== Scribble planar cell polarity protein (SCRIB) in Chlorocebus sabaeus ==

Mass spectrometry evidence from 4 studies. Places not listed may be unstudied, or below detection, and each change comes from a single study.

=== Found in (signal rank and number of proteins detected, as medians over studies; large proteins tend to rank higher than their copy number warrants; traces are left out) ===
Vero E6 cells (Chlorocebus sabaeus with Severe acute respiratory syndrome coronavirus 2)	#820 of 4400 (3 studies, 620 to 1200)
Vero E6 cells	#980 of 5100 (2 studies, 610 to 1300)
COS-7 cells	#2300 of 7900 (1 study)